Rv2959c – Rhamnosyl O-methyltransferase, Mycobacterium tuberculosis

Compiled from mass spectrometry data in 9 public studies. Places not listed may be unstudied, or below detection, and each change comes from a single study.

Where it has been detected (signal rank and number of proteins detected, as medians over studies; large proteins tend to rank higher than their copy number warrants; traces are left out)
- cultured cells	no. 1100 of 2000 (7 studies, 710 to 1200)

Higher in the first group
- corramycin (0.125x MIC, 5 d) vs DMSO [Mycobacterium tuberculosis H37Ra cells grown in 7H9 medium with OADC]: 1.7x (n=4)
- acid stress pH 4.5 vs pH 6.5 [cell lysate of Mycobacterium tuberculosis clinical isolate S169 cultures]: 1.6x (n=3)